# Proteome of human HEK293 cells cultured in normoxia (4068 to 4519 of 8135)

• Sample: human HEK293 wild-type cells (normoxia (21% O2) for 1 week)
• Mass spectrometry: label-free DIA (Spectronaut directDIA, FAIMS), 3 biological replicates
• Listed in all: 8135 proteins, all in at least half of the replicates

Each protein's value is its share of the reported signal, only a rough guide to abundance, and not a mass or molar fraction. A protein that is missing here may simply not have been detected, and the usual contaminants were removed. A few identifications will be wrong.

| symbol | protein | abundance (ppm) |
| --- | --- | --- |
| STX10 | Syntaxin-10 | 18 |
| MRPL52 | Large ribosomal subunit protein mL52 | 17 |
| STAU2 | Double-stranded RNA-binding protein Staufen homolog 2 | 17 |
| OGFOD1 | Prolyl 3-hydroxylase OGFOD1 | 17 |
| TRIOBP | TRIO and F-actin-binding protein | 17 |
| SENP1 | Sentrin-specific protease 1 | 17 |
| GTSE1 | G2 and S phase-expressed protein 1 | 17 |
| MBIP | MAP3K12-binding inhibitory protein 1 | 17 |
| HIRA | Protein HIRA | 17 |
| ZNF384 | Zinc finger protein 384 | 17 |
| METTL3 | N(6)-adenosine-methyltransferase catalytic subunit METTL3 | 17 |
| SP140L | Nuclear body protein SP140-like protein | 17 |
| ATP7A | Copper-transporting ATPase 1 | 17 |
| FLYWCH2 | FLYWCH family member 2 | 17 |
| DUSP3 | Dual specificity protein phosphatase 3 | 17 |
| USP8 | Ubiquitin carboxyl-terminal hydrolase 8 | 17 |
| MICU2 | Calcium uptake protein 2, mitochondrial | 17 |
| SWAP70 | Switch-associated protein 70 | 17 |
| KCTD15 | BTB/POZ domain-containing protein KCTD15 | 17 |
| SNAPIN | SNARE-associated protein Snapin | 17 |
| ARFGAP2 | ADP-ribosylation factor GTPase-activating protein 2 | 17 |
| PUM2 | Pumilio homolog 2 | 17 |
| GLUL | Glutamine synthetase | 17 |
| LAMC2 | Laminin subunit gamma-2 | 17 |
| KMT2D | Histone-lysine N-methyltransferase 2D | 17 |
| FOCAD | Focadhesin | 17 |
| CHEK2 | Serine/threonine-protein kinase Chk2 | 17 |
| CIT | Citron Rho-interacting kinase | 17 |
| PCGF6 | Polycomb group RING finger protein 6 | 17 |
| SPECC1L | Cytospin-A | 17 |
| COG6 | Conserved oligomeric Golgi complex subunit 6 | 17 |
| DACH1 | Dachshund homolog 1 | 17 |
| ARID3B | AT-rich interactive domain-containing protein 3B | 17 |
| BCL10 | B-cell lymphoma/leukemia 10 | 17 |
| EGLN1 | Egl nine homolog 1 | 17 |
| MSMO1 | Methylsterol monooxygenase 1 | 17 |
| JMJD6 | Bifunctional arginine demethylase and lysyl-hydroxylase JMJD6 | 17 |
| ZC3HC1 | Zinc finger C3HC-type protein 1 | 17 |
| PCDH7 | Protocadherin-7 | 17 |
| UBE2J1 | Ubiquitin-conjugating enzyme E2 J1 | 17 |
| UGGT2 | UDP-glucose:glycoprotein glucosyltransferase 2 | 17 |
| SLU7 | Pre-mRNA-splicing factor SLU7 | 17 |
| HERC4 | Probable E3 ubiquitin-protein ligase HERC4 | 17 |
| PFKFB2 | 6-phosphofructo-2-kinase/fructose-2,6-bisphosphatase 2 | 17 |
| OXSR1 | Serine/threonine-protein kinase OSR1 | 17 |
| USP24 | Ubiquitin carboxyl-terminal hydrolase 24 | 17 |
| LAMTOR5 | Ragulator complex protein LAMTOR5 | 17 |
| CENPN | Centromere protein N | 17 |
| AMZ2 | Archaemetzincin-2 | 17 |
| HSP90AA4P | Putative heat shock protein HSP 90-alpha A4 | 17 |
| NRCAM | Neuronal cell adhesion molecule | 17 |
| COX15 | Heme A synthase COX15 | 17 |
| BRPF3 | Bromodomain and PHD finger-containing protein 3 | 17 |
| PCNT | Pericentrin | 17 |
| ARL2BP | ADP-ribosylation factor-like protein 2-binding protein | 17 |
| GPRC5C | G-protein coupled receptor family C group 5 member C | 17 |
| C11orf98 | Uncharacterized protein C11orf98 | 17 |
| OSGEPL1 | tRNA N6-adenosine threonylcarbamoyltransferase, mitochondrial | 17 |
| PHAX | Phosphorylated adapter RNA export protein | 17 |
| PARG | Poly(ADP-ribose) glycohydrolase | 17 |
| GALNS | N-acetylgalactosamine-6-sulfatase | 17 |
| CIP2A | Protein CIP2A | 17 |
| GADD45GIP1 | Large ribosomal subunit protein mL64 | 17 |
| PEX19 | Peroxisomal biogenesis factor 19 | 17 |
| RXRB | Retinoic acid receptor RXR-beta | 17 |
| ASS1 | Argininosuccinate synthase | 17 |
| CETN2 | Centrin-2 | 17 |
| PRKD3 | Serine/threonine-protein kinase D3 | 17 |
| EMB | Embigin | 17 |
| CEP85 | Centrosomal protein of 85 kDa | 17 |
| KDM3B | Lysine-specific demethylase 3B | 17 |
| GAK | Cyclin-G-associated kinase | 17 |
| VKORC1L1 | Vitamin K epoxide reductase complex subunit 1-like protein 1 | 17 |
| EMC9 | ER membrane protein complex subunit 9 | 17 |
| PITPNA | Phosphatidylinositol transfer protein alpha isoform | 17 |
| GPT2 | Alanine aminotransferase 2 | 17 |
| GCFC2 | Intron Large complex component GCFC2 | 17 |
| PALM2AKAP2 | PALM2-AKAP2 fusion protein | 17 |
| NUDT2 | Bis(5'-nucleosyl)-tetraphosphatase [asymmetrical] | 17 |
| GID8 | Glucose-induced degradation protein 8 homolog | 17 |
| PRRC2B | Protein PRRC2B | 17 |
| MAD2L2 | Mitotic spindle assembly checkpoint protein MAD2B | 17 |
| TBC1D2B | TBC1 domain family member 2B | 17 |
| OSTM1 | Osteopetrosis-associated transmembrane protein 1 | 17 |
| FKBP15 | FK506-binding protein 15 | 17 |
| UPF2 | Regulator of nonsense transcripts 2 | 17 |
| PATL1 | Protein PAT1 homolog 1 | 17 |
| GRIPAP1 | GRIP1-associated protein 1 | 17 |
| AURKA | Aurora kinase A | 17 |
| STK39 | STE20/SPS1-related proline-alanine-rich protein kinase | 17 |
| TCEA3 | Transcription elongation factor A protein 3 | 17 |
| PDK2 | [Pyruvate dehydrogenase (acetyl-transferring)] kinase isozyme 2, mitochondrial | 17 |
| DCPS | m7GpppX diphosphatase | 17 |
| ZNF800 | Zinc finger protein 800 | 17 |
| ERCC6L | DNA excision repair protein ERCC-6-like | 17 |
| CCZ1B/CCZ1 | Vacuolar fusion protein CCZ1 homolog B | 17 |
| RPP25L | Ribonuclease P protein subunit p25-like protein | 17 |
| DHRS13 | Dehydrogenase/reductase SDR family member 13 | 17 |
| C19orf25 | UPF0449 protein C19orf25 | 17 |
| MAP7D1 | MAP7 domain-containing protein 1 | 17 |
| GRPEL2 | GrpE protein homolog 2, mitochondrial | 17 |
| UQCC3 | Ubiquinol-cytochrome-c reductase complex assembly factor 3 | 17 |
| SLC44A1 | Choline transporter-like protein 1 | 17 |
| BIRC6 | Dual E2 ubiquitin-conjugating enzyme/E3 ubiquitin-protein ligase BIRC6 | 17 |
| ACAD8 | Isobutyryl-CoA dehydrogenase, mitochondrial | 17 |
| ABHD11 | sn-1-specific diacylglycerol lipase ABHD11 | 16 |
| SLC25A33 | Solute carrier family 25 member 33 | 16 |
| SCRN3 | Secernin-3 | 16 |
| USP47 | Ubiquitin carboxyl-terminal hydrolase 47 | 16 |
| HERC5 | E3 ISG15--protein ligase HERC5 | 16 |
| KDM5A | Lysine-specific demethylase 5A | 16 |
| NISCH | Nischarin | 16 |
| NRBP1 | Nuclear receptor-binding protein | 16 |
| PIK3R1 | Phosphatidylinositol 3-kinase regulatory subunit alpha | 16 |
| MANBAL | Protein MANBAL | 16 |
| ARVCF | Splicing regulator ARVCF | 16 |
| FSAF1 | 40S small subunit processome assembly factor 1 | 16 |
| ALG11 | GDP-Man:Man(3)GlcNAc(2)-PP-Dol alpha-1,2-mannosyltransferase | 16 |
| NEDD1 | Protein NEDD1 | 16 |
| MARCHF5 | E3 ubiquitin-protein ligase MARCHF5 | 16 |
| FKBP7 | Peptidyl-prolyl cis-trans isomerase FKBP7 | 16 |
| UBAC2 | Ubiquitin-associated domain-containing protein 2 | 16 |
| AS3MT | Arsenite methyltransferase | 16 |
| CHST14 | Carbohydrate sulfotransferase 14 | 16 |
| TOP3A | DNA topoisomerase 3-alpha | 16 |
| HOOK1 | Protein Hook homolog 1 | 16 |
| TUBGCP3 | Gamma-tubulin complex component 3 | 16 |
| OPTN | Optineurin | 16 |
| RABGGTB | Geranylgeranyl transferase type-2 subunit beta | 16 |
| ARAF | Serine/threonine-protein kinase A-Raf | 16 |
| DGKE | Diacylglycerol kinase epsilon | 16 |
| LTN1 | E3 ubiquitin-protein ligase listerin | 16 |
| QDPR | Dihydropteridine reductase | 16 |
| SLC25A21 | Mitochondrial 2-oxodicarboxylate carrier | 16 |
| ACTA1 | Actin, alpha skeletal muscle | 16 |
| OTULIN | Ubiquitin thioesterase otulin | 16 |
| CENPM | Centromere protein M | 16 |
| TMED3 | Transmembrane emp24 domain-containing protein 3 | 16 |
| ARRDC1 | Arrestin domain-containing protein 1 | 16 |
| ESS2 | Splicing factor ESS-2 homolog | 16 |
| RDH10 | Retinol dehydrogenase 10 | 16 |
| COMMD8 | COMM domain-containing protein 8 | 16 |
| KIF3A | Kinesin-like protein KIF3A | 16 |
| DENND10 | DENN domain-containing protein 10 | 16 |
| RBM47 | RNA-binding protein 47 | 16 |
| RALGAPB | Ral GTPase-activating protein subunit beta | 16 |
| COG8 | Conserved oligomeric Golgi complex subunit 8 | 16 |
| AHCYL2 | Adenosylhomocysteinase 3 | 16 |
| L3MBTL2 | Lethal(3)malignant brain tumor-like protein 2 | 16 |
| CDS1 | Phosphatidate cytidylyltransferase 1 | 16 |
| DCBLD2 | Discoidin, CUB and LCCL domain-containing protein 2 | 16 |
| MTO1 | 5-taurinomethyluridine-[tRNA] synthase subunit MTO1, mitochondrial | 16 |
| HECTD3 | E3 ubiquitin-protein ligase HECTD3 | 16 |
| CLIP1 | CAP-Gly domain-containing linker protein 1 | 16 |
| AFF4 | AF4/FMR2 family member 4 | 16 |
| FAT1 | Protocadherin Fat 1 | 16 |
| ARPIN | Arpin | 16 |
| SLC35B1 | Solute carrier family 35 member B1 | 16 |
| EDEM3 | ER degradation-enhancing alpha-mannosidase-like protein 3 | 16 |
| CTSV | Cathepsin L2 | 16 |
| CKS2 | Cyclin-dependent kinases regulatory subunit 2 | 16 |
| HSCB | Iron-sulfur cluster co-chaperone protein HscB | 16 |
| HAUS5 | HAUS augmin-like complex subunit 5 | 16 |
| SLC39A14 | Metal cation symporter ZIP14 | 16 |
| NME6 | Nucleoside diphosphate kinase 6 | 16 |
| SRGAP2 | SLIT-ROBO Rho GTPase-activating protein 2 | 16 |
| MRPL16 | Large ribosomal subunit protein uL16m | 16 |
| RAP1GDS1 | Rap1 GTPase-GDP dissociation stimulator 1 | 16 |
| TTYH3 | Protein tweety homolog 3 | 16 |
| GGA1 | ADP-ribosylation factor-binding protein GGA1 | 16 |
| PTPRD | Receptor-type tyrosine-protein phosphatase delta | 16 |
| NAA16 | N-alpha-acetyltransferase 16, NatA auxiliary subunit | 16 |
| UGT8 | 2-hydroxyacylsphingosine 1-beta-galactosyltransferase | 16 |
| CRIPT | Cysteine-rich PDZ-binding protein | 16 |
| TAF6 | Transcription initiation factor TFIID subunit 6 | 16 |
| URM1 | Ubiquitin-related modifier 1 | 16 |
| SAP130 | Histone deacetylase complex subunit SAP130 | 16 |
| PTPMT1 | Phosphatidylglycerophosphatase and protein-tyrosine phosphatase 1 | 16 |
| GAN | Gigaxonin | 16 |
| MED16 | Mediator of RNA polymerase II transcription subunit 16 | 16 |
| EHHADH | Peroxisomal bifunctional enzyme | 16 |
| DOCK4 | Dedicator of cytokinesis protein 4 | 16 |
| MBTPS2 | Membrane-bound transcription factor site-2 protease | 16 |
| FZD2 | Frizzled-2 | 16 |
| HSBP1 | Heat shock factor-binding protein 1 | 16 |
| VPS26C | Vacuolar protein sorting-associated protein 26C | 16 |
| CLP1 | Polyribonucleotide 5'-hydroxyl-kinase Clp1 | 16 |
| FHOD1 | FH1/FH2 domain-containing protein 1 | 16 |
| MAP2K4 | Dual specificity mitogen-activated protein kinase kinase 4 | 16 |
| GGPS1 | Geranylgeranyl pyrophosphate synthase | 16 |
| MTA3 | Metastasis-associated protein MTA3 | 16 |
| MCOLN3 | Mucolipin-3 | 16 |
| SPAG5 | Sperm-associated antigen 5 | 16 |
| MLF2 | Myeloid leukemia factor 2 | 16 |
| ALG13 | UDP-N-acetylglucosamine transferase subunit ALG13 | 16 |
| HMBS | Porphobilinogen deaminase | 16 |
| ASPM | Abnormal spindle-like microcephaly-associated protein | 16 |
| AKT3 | RAC-gamma serine/threonine-protein kinase | 16 |
| BRD8 | Bromodomain-containing protein 8 | 16 |
| TTC13 | Tetratricopeptide repeat protein 13 | 16 |
| DNM1 | Dynamin-1 | 16 |
| WASHC4 | WASH complex subunit 4 | 16 |
| TONSL | Tonsoku-like protein | 16 |
| PIMREG | Protein PIMREG | 16 |
| NOM1 | Nucleolar MIF4G domain-containing protein 1 | 16 |
| CMTM4 | CKLF-like MARVEL transmembrane domain-containing protein 4 | 16 |
| ADGRE5 | Adhesion G protein-coupled receptor E5 | 16 |
| CCDC97 | Coiled-coil domain-containing protein 97 | 16 |
| MRFAP1 | MORF4 family-associated protein 1 | 16 |
| AAK1 | AP2-associated protein kinase 1 | 16 |
| EXOC6B | Exocyst complex component 6B | 16 |
| MAN2A1 | Alpha-mannosidase 2 | 16 |
| MANBA | Beta-mannosidase | 16 |
| INPPL1 | Phosphatidylinositol 3,4,5-trisphosphate 5-phosphatase 2 | 16 |
| SLC4A2 | Anion exchange protein 2 | 16 |
| PHKB | Phosphorylase b kinase regulatory subunit beta | 16 |
| APOBEC3F | DNA dC->dU-editing enzyme APOBEC-3F | 16 |
| SETD2 | Histone-lysine N-methyltransferase SETD2 | 16 |
| IFIT5 | Interferon-induced protein with tetratricopeptide repeats 5 | 16 |
| ROCK1 | Rho-associated protein kinase 1 | 16 |
| TWSG1 | Twisted gastrulation protein homolog 1 | 16 |
| EPHB4 | Ephrin type-B receptor 4 | 16 |
| TRIR | Telomerase RNA component interacting RNase | 16 |
| UCHL3 | Ubiquitin carboxyl-terminal hydrolase isozyme L3 | 16 |
| HERC2 | E3 ubiquitin-protein ligase HERC2 | 16 |
| HSD17B8 | (3R)-3-hydroxyacyl-CoA dehydrogenase | 16 |
| C17orf75 | Protein Njmu-R1 | 16 |
| PTPN9 | Tyrosine-protein phosphatase non-receptor type 9 | 16 |
| RAB33B | Ras-related protein Rab-33B | 16 |
| GOLGA5 | Golgin subfamily A member 5 | 15 |
| TMEM9B | Transmembrane protein 9B | 15 |
| CPPED1 | Serine/threonine-protein phosphatase CPPED1 | 15 |
| CDK5RAP1 | Mitochondrial tRNA methylthiotransferase CDK5RAP1 | 15 |
| MAN1B1 | Endoplasmic reticulum mannosyl-oligosaccharide 1,2-alpha-mannosidase | 15 |
| STK3 | Serine/threonine-protein kinase 3 | 15 |
| GDE1 | Glycerophosphodiester phosphodiesterase 1 | 15 |
| GBE1 | 1,4-alpha-glucan-branching enzyme | 15 |
| FADD | FAS-associated death domain protein | 15 |
| MIS18A | Protein Mis18-alpha | 15 |
| LRRFIP1 | Leucine-rich repeat flightless-interacting protein 1 | 15 |
| MANEA | Glycoprotein endo-alpha-1,2-mannosidase | 15 |
| KAT6B | Histone acetyltransferase KAT6B | 15 |
| GTPBP6 | Putative GTP-binding protein 6 | 15 |
| TBC1D23 | TBC1 domain family member 23 | 15 |
| GTF2F1 | General transcription factor IIF subunit 1 | 15 |
| MXRA7 | Matrix-remodeling-associated protein 7 | 15 |
| CANT1 | Soluble calcium-activated nucleotidase 1 | 15 |
| GINS4 | DNA replication complex GINS protein SLD5 | 15 |
| UNG | Uracil-DNA glycosylase | 15 |
| RAB3B | Ras-related protein Rab-3B | 15 |
| STK4 | Serine/threonine-protein kinase 4 | 15 |
| MTFR2 | Mitochondrial fission regulator 2 | 15 |
| SH3BP4 | SH3 domain-binding protein 4 | 15 |
| PTPN23 | Tyrosine-protein phosphatase non-receptor type 23 | 15 |
| RNF213 | E3 ubiquitin-protein ligase RNF213 | 15 |
| GOLGA4 | Golgin subfamily A member 4 | 15 |
| SDHAF4 | Succinate dehydrogenase assembly factor 4, mitochondrial | 15 |
| SDHAF2 | Succinate dehydrogenase assembly factor 2, mitochondrial | 15 |
| TRAF2 | TNF receptor-associated factor 2 | 15 |
| GGA3 | ADP-ribosylation factor-binding protein GGA3 | 15 |
| MIEF1 | Mitochondrial dynamics protein MIEF1 | 15 |
| DDX55 | ATP-dependent RNA helicase DDX55 | 15 |
| CBS | Cystathionine beta-synthase | 15 |
| ARID3A | AT-rich interactive domain-containing protein 3A | 15 |
| PNMA2 | Paraneoplastic antigen Ma2 | 15 |
| DIP2B | Disco-interacting protein 2 homolog B | 15 |
| PIP5K1C | Phosphatidylinositol 4-phosphate 5-kinase type-1 gamma | 15 |
| YIPF1 | Protein YIPF1 | 15 |
| RAD18 | E3 ubiquitin-protein ligase RAD18 | 15 |
| ATAD2B | ATPase family AAA domain-containing protein 2B | 15 |
| DOCK11 | Dedicator of cytokinesis protein 11 | 15 |
| ATG16L1 | Autophagy-related protein 16-1 | 15 |
| GNL3L | Guanine nucleotide-binding protein-like 3-like protein | 15 |
| DR1 | Protein Dr1 | 15 |
| CD58 | Lymphocyte function-associated antigen 3 | 15 |
| CYTH1 | Cytohesin-1 | 15 |
| MED15 | Mediator of RNA polymerase II transcription subunit 15 | 15 |
| FLCN | Folliculin | 15 |
| OTUD5 | OTU domain-containing protein 5 | 15 |
| TEFM | Transcription elongation factor, mitochondrial | 15 |
| ATG5 | Autophagy protein 5 | 15 |
| KDM5C | Lysine-specific demethylase 5C | 15 |
| CUTA | Protein CutA | 15 |
| TRIP11 | Thyroid receptor-interacting protein 11 | 15 |
| MICALL1 | MICAL-like protein 1 | 15 |
| TUT4 | Terminal uridylyltransferase 4 | 15 |
| LYRM2 | LYR motif-containing protein 2 | 15 |
| XXYLT1 | Xyloside xylosyltransferase 1 | 15 |
| LDAH | Lipid droplet-associated hydrolase | 15 |
| ARG2 | Arginase-2, mitochondrial | 15 |
| OSTF1 | Osteoclast-stimulating factor 1 | 15 |
| NSD3 | Histone-lysine N-methyltransferase NSD3 | 15 |
| NMD3 | 60S ribosomal export protein NMD3 | 15 |
| TTC4 | Tetratricopeptide repeat protein 4 | 15 |
| CHMP4A | Charged multivesicular body protein 4a | 15 |
| AARSD1 | Alanyl-tRNA editing protein Aarsd1 | 15 |
| ELP2 | Elongator complex protein 2 | 15 |
| RABGGTA | Geranylgeranyl transferase type-2 subunit alpha | 15 |
| RASA1 | Ras GTPase-activating protein 1 | 15 |
| ERBB2 | Receptor tyrosine-protein kinase erbB-2 | 15 |
| TDRD7 | Tudor domain-containing protein 7 | 15 |
| GEMIN7 | Gem-associated protein 7 | 15 |
| PIK3R4 | Phosphoinositide 3-kinase regulatory subunit 4 | 15 |
| TAF12 | Transcription initiation factor TFIID subunit 12 | 15 |
| DSN1 | Kinetochore-associated protein DSN1 homolog | 15 |
| COL5A1 | Collagen alpha-1(V) chain | 15 |
| RWDD4 | RWD domain-containing protein 4 | 15 |
| FAM241A | Uncharacterized protein FAM241A | 15 |
| BORCS7 | BLOC-1-related complex subunit 7 | 15 |
| HELZ | Probable helicase with zinc finger domain | 15 |
| GULP1 | PTB domain-containing engulfment adapter protein 1 | 15 |
| SPG7 | Mitochondrial inner membrane m-AAA protease component paraplegin | 15 |
| ACTMAP | Actin maturation protease | 15 |
| WIPF2 | WAS/WASL-interacting protein family member 2 | 15 |
| PIP4P1 | Type 1 phosphatidylinositol 4,5-bisphosphate 4-phosphatase | 15 |
| POGLUT1 | Protein O-glucosyltransferase 1 | 15 |
| UACA | Uveal autoantigen with coiled-coil domains and ankyrin repeats | 15 |
| ACBD6 | Acyl-CoA-binding domain-containing protein 6 | 15 |
| WASHC3 | WASH complex subunit 3 | 15 |
| RIMOC1 | RAB7A-interacting MON1-CCZ1 complex subunit 1 | 15 |
| MLLT1 | Protein ENL | 15 |
| ARHGEF6 | Rho guanine nucleotide exchange factor 6 | 15 |
| NAA35 | N-alpha-acetyltransferase 35, NatC auxiliary subunit | 15 |
| FAM241B | Protein FAM241B | 15 |
| POLG2 | DNA polymerase subunit gamma-2 | 15 |
| NARF | Nuclear prelamin A recognition factor | 15 |
| RIC1 | Guanine nucleotide exchange factor subunit RIC1 | 15 |
| EFR3A | Protein EFR3 homolog A | 15 |
| LRP1 | Prolow-density lipoprotein receptor-related protein 1 | 15 |
| APIP | Methylthioribulose-1-phosphate dehydratase | 15 |
| DIP2A | Disco-interacting protein 2 homolog A | 15 |
| YAF2 | YY1-associated factor 2 | 15 |
| SCRN2 | Secernin-2 | 15 |
| UNK | RING finger protein unkempt homolog | 15 |
| ZNF768 | Zinc finger protein 768 | 15 |
| ATG4B | Cysteine protease ATG4B | 15 |
| TAF5 | Transcription initiation factor TFIID subunit 5 | 15 |
| GET1 | Guided entry of tail-anchored proteins factor 1 | 15 |
| DTL | Denticleless protein homolog | 15 |
| MPDZ | Multiple PDZ domain protein | 15 |
| PRCC | Proline-rich protein PRCC | 15 |
| UBE2H | Ubiquitin-conjugating enzyme E2 H | 15 |
| WAC | WW domain-containing adapter protein with coiled-coil | 15 |
| VMA21 | Vacuolar ATPase assembly integral membrane protein VMA21 | 15 |
| TCTN3 | Tectonic-3 | 15 |
| INTS9 | Integrator complex subunit 9 | 15 |
| ARB2A | Cotranscriptional regulator ARB2A | 15 |
| ELOA | Elongin-A | 15 |
| ARHGAP8 | Rho GTPase-activating protein 8 | 15 |
| LDB1 | LIM domain-binding protein 1 | 15 |
| CNOT11 | CCR4-NOT transcription complex subunit 11 | 15 |
| TTK | Dual specificity protein kinase TTK | 15 |
| RABEP2 | Rab GTPase-binding effector protein 2 | 14 |
| FRRS1 | Ferric-chelate reductase 1 | 14 |
| TMEM104 | Transmembrane protein 104 | 14 |
| PKLR | Pyruvate kinase PKLR | 14 |
| C1orf174 | UPF0688 protein C1orf174 | 14 |
| SERPINB9 | Serpin B9 | 14 |
| C19orf12 | Protein C19orf12 | 14 |
| CNBP | CCHC-type zinc finger nucleic acid binding protein | 14 |
| PECR | Peroxisomal trans-2-enoyl-CoA reductase | 14 |
| QRICH1 | Transcriptional regulator QRICH1 | 14 |
| FDX2 | Ferredoxin-2, mitochondrial | 14 |
| FBXO28 | F-box only protein 28 | 14 |
| PIGX | GPI alpha-1,4-mannosyltransferase I, stabilizing subunit | 14 |
| LACTB | Serine beta-lactamase-like protein LACTB, mitochondrial | 14 |
| RPTOR | Regulatory-associated protein of mTOR | 14 |
| EXOC6 | Exocyst complex component 6 | 14 |
| MYADM | Myeloid-associated differentiation marker | 14 |
| RNF214 | RING finger protein 214 | 14 |
| KNSTRN | Small kinetochore-associated protein | 14 |
| DGCR8 | Microprocessor complex subunit DGCR8 | 14 |
| ZNF629 | Zinc finger protein 629 | 14 |
| POU3F3 | POU domain, class 3, transcription factor 3 | 14 |
| BABAM2 | BRISC and BRCA1-A complex member 2 | 14 |
| SELENOT | Thioredoxin reductase-like selenoprotein T | 14 |
| TACC3 | Transforming acidic coiled-coil-containing protein 3 | 14 |
| ZWILCH | Protein zwilch homolog | 14 |
| PDZD8 | PDZ domain-containing protein 8 | 14 |
| SIRT1 | NAD-dependent protein deacetylase sirtuin-1 | 14 |
| VPS26B | Vacuolar protein sorting-associated protein 26B | 14 |
| RABGEF1 | Rab5 GDP/GTP exchange factor | 14 |
| RANBP9 | Ran-binding protein 9 | 14 |
| MAD1L1 | Mitotic spindle assembly checkpoint protein MAD1 | 14 |
| SDK1 | Protein sidekick-1 | 14 |
| ANAPC4 | Anaphase-promoting complex subunit 4 | 14 |
| NSUN6 | tRNA (cytosine(72)-C(5))-methyltransferase NSUN6 | 14 |
| RANBP6 | Ran-binding protein 6 | 14 |
| AP1G2 | AP-1 complex subunit gamma-like 2 | 14 |
| MACO1 | Macoilin | 14 |
| THUMPD3 | tRNA (guanine(6)-N(2))-methyltransferase THUMP3 | 14 |
| LCMT1 | Leucine carboxyl methyltransferase 1 | 14 |
| FKRP | Ribitol 5-phosphate transferase FKRP | 14 |
| KATNA1 | Katanin p60 ATPase-containing subunit A1 | 14 |
| PINX1 | PIN2/TERF1-interacting telomerase inhibitor 1 | 14 |
| GCC2 | GRIP and coiled-coil domain-containing protein 2 | 14 |
| SSU72 | RNA polymerase II subunit A C-terminal domain phosphatase SSU72 | 14 |
| CHSY1 | Chondroitin sulfate synthase 1 | 14 |
| PMAIP1 | Phorbol-12-myristate-13-acetate-induced protein 1 | 14 |
| LENG1 | Leukocyte receptor cluster member 1 | 14 |
| INF2 | Inverted formin-2 | 14 |
| TM2D3 | TM2 domain-containing protein 3 | 14 |
| EP400 | E1A-binding protein p400 | 14 |
| WASF1 | Actin-binding protein WASF1 | 14 |
| PRKCZ | Protein kinase C zeta type | 14 |
| PCCB | Propionyl-CoA carboxylase beta chain, mitochondrial | 14 |
| PRKD2 | Serine/threonine-protein kinase D2 | 14 |
| AFF1 | AF4/FMR2 family member 1 | 14 |
| OSBPL3 | Oxysterol-binding protein-related protein 3 | 14 |
| ZFYVE16 | Zinc finger FYVE domain-containing protein 16 | 14 |
| UQCC2 | Ubiquinol-cytochrome c reductase complex assembly factor 2 | 14 |
| MED27 | Mediator of RNA polymerase II transcription subunit 27 | 14 |
| GUF1 | Translation factor GUF1, mitochondrial | 14 |
| DHRS11 | Dehydrogenase/reductase SDR family member 11 | 14 |
| TAF4 | Transcription initiation factor TFIID subunit 4 | 14 |
| MPP7 | MAGUK p55 subfamily member 7 | 14 |
| MTMR1 | Phosphatidylinositol-3-phosphate phosphatase MTMR1 | 14 |
| MAP3K20 | Mitogen-activated protein kinase kinase kinase 20 | 14 |
| NSUN5 | 28S rRNA (cytosine-C(5))-methyltransferase | 14 |
| PIGO | GPI ethanolamine phosphate transferase 3, catalytic subunit | 14 |
| REEP2 | Receptor expression-enhancing protein 2 | 14 |
| YAP1 | Transcriptional coactivator YAP1 | 14 |
| WDR13 | WD repeat-containing protein 13 | 14 |
| PDSS2 | All trans-polyprenyl-diphosphate synthase PDSS2 | 14 |
| MCL1 | Induced myeloid leukemia cell differentiation protein Mcl-1 | 14 |
| ZNF516 | Zinc finger protein 516 | 14 |
| SMPDL3A | Cyclic GMP-AMP phosphodiesterase SMPDL3A | 14 |
| KAT8 | Histone acetyltransferase KAT8 | 14 |
| PIGW | Glucosaminyl-phosphatidylinositol-acyltransferase PIGW | 14 |
| DIPK2A | Divergent protein kinase domain 2A | 14 |
| TRMT5 | tRNA (guanine(37)-N(1))-methyltransferase | 14 |
| NSD2 | Histone-lysine N-methyltransferase NSD2 | 14 |
| DERL2 | Derlin-2 | 14 |
| RFX1 | MHC class II regulatory factor RFX1 | 14 |
| GSPT2 | Eukaryotic peptide chain release factor GTP-binding subunit ERF3B | 14 |
| CRABP2 | Cellular retinoic acid-binding protein 2 | 14 |
| DMAC2 | Distal membrane-arm assembly complex protein 2 | 14 |
| MTARC1 | Mitochondrial amidoxime-reducing component 1 | 14 |
| TRIP6 | Thyroid receptor-interacting protein 6 | 14 |
| ARHGAP35 | Rho GTPase-activating protein 35 | 14 |
| GLT8D1 | Glycosyltransferase 8 domain-containing protein 1 | 14 |
| MTERF3 | Transcription termination factor 3, mitochondrial | 14 |
| DPP9 | Dipeptidyl peptidase 9 | 14 |
| C1D | Nuclear nucleic acid-binding protein C1D | 14 |
| SHPK | Sedoheptulokinase | 14 |
| RNASEH2B | Ribonuclease H2 subunit B | 14 |
| TBC1D10A | TBC1 domain family member 10A | 14 |
| HOXB9 | Homeobox protein Hox-B9 | 14 |
| DAGLB | Diacylglycerol lipase-beta | 14 |
| SGTB | Small glutamine-rich tetratricopeptide repeat-containing protein beta | 14 |
| CWC27 | Spliceosome-associated protein CWC27 homolog | 14 |
| SMDT1 | Essential MCU regulator, mitochondrial | 14 |